## Equus caballus NAP1L4 (Nucleosome assembly protein 1 like 4)

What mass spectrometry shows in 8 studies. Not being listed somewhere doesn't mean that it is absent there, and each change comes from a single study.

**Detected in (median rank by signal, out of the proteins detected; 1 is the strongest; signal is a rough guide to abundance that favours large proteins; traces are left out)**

• right atrium; #580 of 3900 (2 studies, 560 to 590)
• myofibroblasts; #530 of 3200 (1 study)
• right ventricle; #660 of 4600 (1 study)
• left ventricle; #650 of 3600 (2 studies, 640 to 660)
• left atrium; #620 of 3100 (3 studies, 560 to 870)
• superficial digital flexor tendon; #980 of 4600 (1 study)
• yolk sac fluid; #410 of 660 (1 study)
• common digital extensor tendon; #1100 of 3800 (1 study)
• deep digital flexor tendon; #1200 of 3900 (1 study)
• articular cartilage; #1000 of 3000 (1 study)
• endometrium; #1000 of 2000 (1 study)